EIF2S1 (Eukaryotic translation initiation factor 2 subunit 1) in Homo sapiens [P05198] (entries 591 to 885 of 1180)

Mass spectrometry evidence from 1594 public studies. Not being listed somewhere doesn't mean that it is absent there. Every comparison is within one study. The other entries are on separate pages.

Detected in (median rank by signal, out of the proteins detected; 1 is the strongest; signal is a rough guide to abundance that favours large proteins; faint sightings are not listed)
• CD8+ T cells | rank 530 of 2400 (4 studies, 390 to 850)
• iPS cells | rank 640 of 3400 (5 studies, 520 to 740)
• SUIT-2.028 cells | rank 460 of 1700 (1 study)
• oral squamous cell carcinoma | rank 750 of 4600 (1 study)
• proximal tubular epithelial cells | rank 880 of 6400 (1 study)
• skin tumor | rank 900 of 6500 (1 study)
• nasal epithelium ALI culture (Homo sapiens with Severe acute respiratory syndrome coronavirus 2) | rank 730 of 4300 (1 study)
• IGROV1 cells | rank 800 of 5200 (1 study)
• iPSC-derived myoblasts | rank 840 of 5700 (1 study)
• CD34+ bone marrow cells | rank 720 of 4100 (1 study)
• OVSAHO cells | rank 790 of 5000 (1 study)
• iPSC-derived podocytes | rank 650 of 3400 (1 study)
• mature monocyte-derived dendritic cells (Homo sapiens with human herpesvirus 2) | rank 700 of 3800 (1 study)
• substantia nigra | rank 810 of 5000 (2 studies, 470 to 1100)
• induced hepatocytes | rank 870 of 5900 (1 study)
• Huh7 xenograft tumor (Homo sapiens with Mus musculus) | rank 760 of 4400 (1 study)
• BT40 cells | rank 780 of 4600 (1 study)
• honeycomb cyst airway | rank 680 of 3500 (1 study)
• kidney tubulointerstitium | rank 950 of 6800 (1 study)
• nasal epithelium ALI culture | rank 760 of 4300 (1 study)
• epidermis | rank 520 of 2100 (4 studies, 400 to 560)
• MO3.13 cells | rank 480 of 1700 (3 studies, 340 to 680)
• chronic lymphocytic leukemia cells | rank 720 of 3800 (3 studies, 560 to 900)
• MDA-MB-435 cells | rank 520 of 2000 (1 study)
• HSMM-C3 cells | rank 750 of 4100 (1 study)
• iPSC-derived skeletal muscle cells | rank 400 of 1200 (1 study)
• iPSC-derived macrophages | rank 790 of 4500 (4 studies, 600 to 1300)
• bone marrow leukemic blasts | rank 550 of 2200 (1 study)
• lens | rank 350 of 880 (2 studies, 210 to 490)
• MUTZ-3 cells | rank 760 of 4200 (1 study)
• RH36 cells | rank 770 of 4300 (1 study)
• endometrium | rank 740 of 4000 (1 study)
• synovial fibroblasts | rank 760 of 4100 (2 studies, 650 to 860)
• head and neck squamous cell carcinoma tumor | rank 1100 of 9200 (1 study)
• pancreatic neuroendocrine neoplasm | rank 1000 of 7000 (1 study)
• regulatory T cells | rank 670 of 3100 (1 study)
• B cells | rank 640 of 2900 (3 studies, 510 to 1300)
• metastatic pancreatic ductal adenocarcinoma tumor | rank 1000 of 7000 (1 study)
• stem cell-derived cardiomyocyte aggregates | rank 760 of 4000 (1 study)
• thoracic aorta | rank 1000 of 6800 (1 study)
• mature monocyte-derived dendritic cells (Homo sapiens with human herpesvirus 1) | rank 740 of 3800 (1 study)
• stem cell-derived cerebral organoids | rank 900 of 5600 (1 study)
• LM2 cells | rank 1000 of 7400 (1 study)
• colon | rank 800 of 4300 (8 studies, middle half 720 to 1000)
• hCMEC/D3 cells | rank 900 of 5500 (2 studies, 360 to 1400)
• monocyte-derived mature dendritic cells (Homo sapiens with Human alphaherpesvirus 1) | rank 760 of 3900 (1 study)
• MDA-MB-415 cells | rank 780 of 4000 (1 study)
• monocytes | rank 660 of 2900 (4 studies, 400 to 730)
• tumor-associated macrophages | rank 840 of 4700 (2 studies, 200 to 1500)
• PEO1 cells | rank 980 of 6300 (1 study)
• UPMM3 cells | rank 700 of 3200 (1 study)
• mature monocyte-derived dendritic cells | rank 760 of 3800 (1 study)
• epithelium overlying fibroblastic foci | rank 620 of 2500 (1 study)
• MKN cells | rank 590 of 2200 (1 study)
• AMO-1 cells | rank 780 of 3900 (2 studies, 730 to 840)
• maternal-fetal contact region | rank 440 of 1200 (1 study)
• 2-cell embryo | rank 980 of 6100 (1 study)
• iPSC-derived microglia | rank 870 of 4800 (4 studies, 710 to 1100)
• IMR-32 cells | rank 710 of 3200 (1 study)
• colorectal tumor | rank 800 of 4000 (5 studies, 530 to 890)
• monocytes (Homo sapiens with Zika virus) | rank 680 of 2800 (1 study)
• prostate tumor xenograft | rank 490 of 1500 (1 study)
• jejunal enterocytes | rank 1000 of 6200 (1 study)
• iPSC-derived astrocytes | rank 1100 of 6800 (4 studies, 700 to 1300)
• olfactory mucosa | rank 740 of 3300 (1 study)
• CD34+ hematopoietic stem/progenitor cells | rank 1100 of 7000 (1 study)
• esophageal epithelium | rank 640 of 2500 (1 study)
• intervertebral disc | rank 480 of 1400 (1 study)
• CD3+ T cells | rank 720 of 3100 (1 study)
• small airway | rank 660 of 2600 (1 study)
• SCC-25 cells | rank 740 of 3300 (1 study)
• MNT-1 cells | rank 980 of 5800 (2 studies, 560 to 1400)
• oral squamous cell carcinoma tissue | rank 530 of 1700 (1 study)
• conventional CD4+ T cells | rank 710 of 3000 (1 study)
• N/TERT-1 keratinocytes | rank 1100 of 6900 (1 study)
• CuFi-5 cells | rank 790 of 3700 (1 study)
• monocyte-derived macrophages | rank 820 of 3900 (10 studies, middle half 660 to 1000)
• NUGC cells | rank 620 of 2200 (1 study)
• red blood cells | rank 380 of 840 (3 studies, 370 to 600)
• thymus | rank 740 of 3100 (1 study)
• LGG275 astrocytoma cells | rank 970 of 5300 (1 study)
• platelets | rank 750 of 3100 (7 studies, 510 to 990)
• NUGC-4 cells | rank 650 of 2300 (1 study)
• foreskin fibroblasts | rank 730 of 3000 (3 studies, 680 to 890)
• pluripotent stem cell-derived neurons | rank 860 of 4100 (1 study)
• left ventricle myocardium | rank 700 of 2700 (2 studies, 500 to 900)
• CHLA-266 cells | rank 700 of 2700 (1 study)
• HEK293T cells (Homo sapiens with Human immunodeficiency virus 1) | rank 380 of 800 (1 study)
• prostate cancer organoids | rank 1100 of 7100 (1 study)
• umbilical cord blood | rank 630 of 2200 (1 study)
• Huh7 cells (Homo sapiens with Poliovirus) | rank 570 of 1800 (1 study)
• KURAMOCHI cells | rank 970 of 5100 (1 study)
• sperm | rank 920 of 4500 (6 studies, 600 to 1400)
• tonsil | rank 820 of 3600 (2 studies, 440 to 1200)
• placenta | rank 550 of 1600 (3 studies, 400 to 830)
• SiHa cells | rank 520 of 1400 (1 study)
• HSC-6 cells | rank 780 of 3200 (1 study)
• JJN-3 cells | rank 1300 of 8400 (1 study)
• ReN-derived astrocytes | rank 660 of 2300 (1 study)
• mature scar | rank 520 of 1400 (1 study)
• UPMM2 cells | rank 760 of 3000 (1 study)
• anterior lens capsule | rank 1000 of 5500 (1 study)
• cytotrophoblast progenitor cells | rank 750 of 2900 (1 study)
• patient-derived glioblastoma cells | rank 890 of 4100 (1 study)
• intestinal organoid monolayers (Homo sapiens with microbial community) | rank 1100 of 6300 (1 study)
• adipose tissue mast cells | rank 760 of 3000 (1 study)
• ileum | rank 830 of 3500 (1 study)
• pancreatic islets | rank 960 of 4700 (3 studies, 280 to 1000)
• skull | rank 920 of 4200 (2 studies, 720 to 1100)
• Huh7 cells (Homo sapiens with Zika virus) | rank 600 of 1800 (1 study)
• endometrial stromal cells | rank 500 of 1300 (1 study)
• liver | rank 980 of 4700 (20 studies, middle half 790 to 1100)
• iris | rank 750 of 2800 (1 study)
• paraganglioma | rank 840 of 3500 (1 study)
• skull bone marrow | rank 940 of 4300 (1 study)
• brown adipocytes | rank 790 of 3100 (1 study)
• pancreatic cancer cell lines | rank 850 of 3500 (1 study)
• organotypic epidermis | rank 1200 of 6700 (1 study)
• melanoma tumor | rank 750 of 2700 (1 study)
• adrenal gland | rank 1200 of 6300 (3 studies, 600 to 1900)
• frontal lobe | rank 790 of 3000 (1 study)
• circulating osteoprogenitor cells | rank 780 of 2900 (1 study)
• colon submucosa/wall | rank 800 of 3000 (1 study)
• adipocytes | rank 890 of 3700 (2 studies, 580 to 1200)
• neural stem cell spheroids | rank 750 of 2600 (1 study)
• colon mucosa | rank 900 of 3700 (4 studies, 680 to 1100)
• skeletal muscle organoids | rank 440 of 920 (1 study)
• cultured adipocytes | rank 1100 of 6000 (1 study)
• lung alveoli | rank 610 of 1700 (1 study)
• hepatic progenitor cells | rank 860 of 3400 (1 study)
• skin | rank 800 of 2900 (11 studies, middle half 580 to 1000)
• germinal vesicle oocytes | rank 1200 of 6000 (1 study)
• neutrophils | rank 830 of 3100 (4 studies, 780 to 910)
• lung | rank 840 of 3100 (11 studies, middle half 540 to 990)
• fibroblastic foci | rank 680 of 2000 (2 studies, 500 to 860)
• CD8+ T cell clones | rank 820 of 2800 (1 study)
• bone marrow | rank 950 of 3800 (2 studies, 910 to 980)
• pancreatic β-like cell spheroids | rank 750 of 2400 (1 study)
• gastric tumor tissue | rank 600 of 1500 (1 study)
• tubulointerstitium | rank 560 of 1300 (1 study)
• skin mast cells | rank 840 of 2900 (1 study)
• perirhinal cortex | rank 1100 of 4900 (1 study)
• dentate gyrus | rank 1100 of 4900 (1 study)
• brain | rank 1100 of 4700 (5 studies, 550 to 2600)
• HFFF-TERT fibroblasts (Homo sapiens with human cytomegalovirus) | rank 1200 of 5800 (1 study)
• Huh7 cells (Homo sapiens with Dengue virus) | rank 680 of 1800 (1 study)
• right ventricle myocardium | rank 820 of 2600 (1 study)
• amniotic fluid cells | rank 830 of 2700 (1 study)
• CA1 region of hippocampus | rank 1200 of 5300 (1 study)
• carotid artery | rank 750 of 2200 (1 study)
• left atrium | rank 1200 of 5300 (1 study)
• craniopharyngioma | rank 970 of 3600 (1 study)
• prefrontal cortex | rank 1200 of 5100 (2 studies, 740 to 1600)
• interventricular septum | rank 1200 of 5400 (1 study)
• glomeruli | rank 1000 of 3800 (2 studies, 980 to 1000)
• NCM460 cells | rank 600 of 1300 (1 study)
• brainstem | rank 1000 of 4000 (1 study)
• OCI cells | rank 880 of 2900 (1 study)
• glioblastoma tumor | rank 920 of 3100 (1 study)
• liver microtissues | rank 600 of 1300 (1 study)
• bone marrow stromal stem cells | rank 1000 of 3700 (1 study)
• duodenum | rank 600 of 1300 (2 studies, 360 to 850)
• carotid atherosclerotic plaque | rank 1100 of 4400 (1 study)
• premotor cortex | rank 1000 of 3700 (1 study)
• differentiated neural progenitor cells | rank 1300 of 5900 (1 study)
• entorhinal cortex | rank 1200 of 4800 (1 study)
• pancreatic tumor stroma | rank 730 of 1900 (1 study)
• blood platelets | rank 850 of 2600 (4 studies, 610 to 1300)
• C3A cells | rank 980 of 3400 (1 study)
• sonicate fluid | rank 880 of 2700 (1 study)
• chorionic villi | rank 660 of 1500 (1 study)
• monocyte-derived dendritic cells | rank 780 of 2100 (1 study)
• brainstem organoids | rank 930 of 3000 (1 study)
• 1411H cells | rank 780 of 2100 (1 study)
• VL-17A cells | rank 1300 of 6100 (1 study)
• hepatocyte-like cells | rank 980 of 3300 (1 study)
• alveoli | rank 640 of 1400 (1 study)
• urinary bladder | rank 960 of 3100 (2 studies, 630 to 1300)
• BeWo b30 cells | rank 1100 of 4000 (1 study)
• left ventricle | rank 1200 of 5000 (5 studies, 1200 to 1800)
• OV231 cells | rank 1500 of 7200 (1 study)
• high-grade glioma | rank 1000 of 3500 (2 studies, 810 to 1200)
• differentiated SH-SY5Y cells | rank 640 of 1300 (1 study)
• menstrual blood-derived mesenchymal stem cells | rank 630 of 1300 (1 study)
• blood neutrophils | rank 1000 of 3500 (10 studies, middle half 840 to 1100)
• cerebral cortex | rank 1300 of 5500 (5 studies, 850 to 3300)
• intestine | rank 860 of 2400 (2 studies, 240 to 1500)
• lung airway cells | rank 690 of 1500 (1 study)
• air-liquid interface bronchial epithelial cultures (Homo sapiens with Rhinovirus C) | rank 790 of 1900 (1 study)
• myocardium | rank 960 of 2800 (1 study)
• breast | rank 920 of 2600 (5 studies, 690 to 1400)
• skeletal muscle | rank 880 of 2400 (13 studies, middle half 710 to 1100)
• hepatocyte spheroids | rank 1000 of 3200 (3 studies, 770 to 1100)
• heart | rank 1100 of 3500 (4 studies, 720 to 1400)
• placental villi | rank 1000 of 3200 (1 study)
• BJ fibroblasts | rank 910 of 2500 (1 study)
• thrombus | rank 770 of 1800 (2 studies, 620 to 910)
• temporal cortex | rank 1300 of 4800 (2 studies, 560 to 2000)
• prostate tumor orthograft (Homo sapiens with Mus musculus) | rank 1000 of 3000 (1 study)
• hepatocytes | rank 1100 of 3500 (7 studies, 700 to 1400)
• bile | rank 830 of 2000 (2 studies, 750 to 920)
• nasal mucosa | rank 1200 of 4000 (1 study)
• ascending colon | rank 900 of 2300 (1 study)
• hESC-derived organoids | rank 1600 of 7200 (1 study)
• endometrial organoids | rank 620 of 1100 (1 study)
• kidney organoids | rank 1200 of 3800 (2 studies, 890 to 1500)
• dermis | rank 970 of 2500 (2 studies, 950 to 980)
• diffuse intrinsic pontine glioma cells | rank 980 of 2600 (1 study)
• bile duct | rank 1300 of 4600 (1 study)
• meninges | rank 1000 of 2800 (2 studies, 990 to 1100)
• HCT-15 cells | rank 1500 of 5900 (2 studies, 440 to 2600)
• prostate | rank 990 of 2500 (3 studies, 830 to 1700)
• gingival epithelial cells | rank 660 of 1100 (1 study)
• cardiac organoids | rank 1400 of 5200 (2 studies, 1300 to 1600)
• lymph node | rank 880 of 2000 (1 study)
• aortic valve | rank 1200 of 3800 (1 study)
• meningioma | rank 920 of 2100 (1 study)
• amnion | rank 910 of 2100 (1 study)
• right atrium | rank 1400 of 5200 (2 studies, 1300 to 1600)
• HFF cells infected with parasites (Toxoplasma gondii with Homo sapiens) | rank 1300 of 4000 (1 study)
• placental villi (Homo sapiens with Zika virus) | rank 1100 of 3200 (1 study)
• coronary artery | rank 600 of 880 (1 study)
• heart left ventricle | rank 1100 of 3100 (5 studies, 930 to 1600)
• olfactory bulb | rank 1100 of 3000 (2 studies, 1000 to 1200)
• mitral valve | rank 1100 of 3000 (1 study)
• AML blasts | rank 1600 of 5800 (2 studies, 890 to 2200)
• tear fluid | rank 1100 of 2700 (6 studies, 710 to 1500)
• subcutaneous adipose tissue | rank 1100 of 3100 (4 studies, 1100 to 2000)
• HepaRG cells | rank 980 of 2200 (3 studies, 920 to 1100)
• dorsolateral prefrontal cortex | rank 1100 of 2800 (1 study)
• skeletal muscle fibers | rank 1000 of 2300 (6 studies, 800 to 2200)
• intervertebral disc (Homo sapiens with Mycobacterium tuberculosis) | rank 790 of 1400 (1 study)
• infrarenal aorta | rank 1000 of 2300 (1 study)
• occipital artery | rank 1400 of 4200 (1 study)
• soleus muscle | rank 1500 of 4700 (2 studies, 900 to 2000)
• kidney | rank 1200 of 3100 (8 studies, middle half 880 to 1300)
• cortical neurons | rank 1000 of 2200 (1 study)
• upper respiratory tract swabs (Homo sapiens with Severe acute respiratory syndrome coronavirus 2) | rank 770 of 1200 (1 study)
• femoral artery | rank 1300 of 3600 (1 study)
• kidney cortex | rank 1200 of 3100 (3 studies, 540 to 1400)
• temporal artery | rank 1400 of 4200 (1 study)
• ocular surface | rank 900 of 1600 (1 study)
• cardiac microtissue | rank 1300 of 3300 (1 study)
• gingival crevicular fluid (Homo sapiens with microbial community) | rank 1100 of 2500 (1 study)
• stem cell-derived islets | rank 1600 of 4700 (1 study)
• hippocampus | rank 1500 of 4200 (3 studies, 1400 to 1500)
• distal colon | rank 920 of 1600 (1 study)
• urine | rank 1100 of 2300 (1 study)
• white matter | rank 1400 of 3600 (3 studies, 1000 to 1500)
• sputum | rank 1100 of 2200 (2 studies, 920 to 1300)
• proximal colon | rank 940 of 1600 (1 study)
• glomerulus | rank 1000 of 1800 (4 studies, 830 to 1300)
• gastric tumor tissue immune cells | rank 970 of 1600 (1 study)
• HBLAK cells | rank 1200 of 2400 (1 study)
• trigeminal ganglion | rank 1200 of 2300 (1 study)
• mammary xenograft tumor (Homo sapiens with Mus musculus) | rank 2200 of 8100 (1 study)
• middle temporal gyrus | rank 1400 of 3200 (1 study)
• sensorimotor cortex | rank 1400 of 3200 (1 study)
• right atrial appendage | rank 1600 of 3900 (1 study)
• adrenal medulla | rank 1200 of 2400 (1 study)
• SW1710 cells | rank 1300 of 2500 (1 study)
• visceral adipose tissue | rank 1300 of 2400 (2 studies, 1200 to 1300)
• iPSC-derived neural stem cells | rank 1000 of 1500 (1 study)
• terminal ileum | rank 1000 of 1500 (1 study)
• iPSC-derived neural stem cells (Homo sapiens with Dengue virus) | rank 1000 of 1500 (1 study)
• thyroid | rank 1200 of 1900 (3 studies, 950 to 1300)
• infected red blood cells (Plasmodium falciparum with Homo sapiens) | rank 1200 of 1900 (1 study)
• left atrial appendage | rank 1300 of 2200 (1 study)
• decidua | rank 1300 of 1900 (1 study)
• VM-Cub-1 cells | rank 1400 of 2400 (1 study)
• cerebellum | rank 1800 of 3700 (5 studies, 680 to 1900)
• uterine fluid | rank 1500 of 2400 (1 study)
• intracellular in epithelial cells (Pseudomonas aeruginosa with Homo sapiens) | rank 2000 of 4200 (1 study)
• muscle-tendon tissue | rank 1800 of 3000 (1 study)
• motor cortex | rank 1800 of 3000 (1 study)
• teratoma | rank 2000 of 3400 (1 study)
• frontal cortex | rank 2200 of 3900 (4 studies, 980 to 2300)
• bronchoalveolar lavage fluid | rank 2000 of 3200 (2 studies, 1100 to 2900)
• temporal lobe | rank 2200 of 3800 (1 study)
• occipital cortex | rank 2400 of 3800 (1 study)

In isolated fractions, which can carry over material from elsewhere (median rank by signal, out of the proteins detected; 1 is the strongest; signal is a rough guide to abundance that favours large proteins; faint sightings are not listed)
• endothelial cell-pericyte junctions, cell-cell junctions | rank 37 of 630 (1 study)
• melanoma cells, 40S ribosomal subunits | rank 35 of 460 (1 study)
• IMR-90 cells, insoluble fraction | rank 240 of 7300 (1 study)
• PC-3 cells, extracellular vesicles | rank 180 of 3600 (1 study)
• NCI-H358 cells in decellularized lung scaffold, extracellular matrix extract (Homo sapiens with Rattus norvegicus) | rank 160 of 3000 (1 study)
• MHCCLM3 cells, extracellular vesicles | rank 120 of 1500 (1 study)
• BEAS-2B cells, nucleus | rank 200 of 3600 (1 study)
• HUVEC, culture medium | rank 200 of 3100 (1 study)
• HEK293 cells, nucleoplasm | rank 230 of 4000 (1 study)
• fibroblasts, organelles (Homo sapiens with Murine respirovirus) | rank 300 of 6700 (1 study)
• HEK293 cells, nucleus | rank 130 of 1200 (1 study)
• K562 cells, NP-40-soluble fraction | rank 280 of 5400 (1 study)
• fibroblasts, organelles | rank 310 of 6700 (1 study)
• HT-1197 cells, amyloid fraction | rank 150 of 1500 (1 study)
• HEK293 cells, culture medium | rank 210 of 2500 (1 study)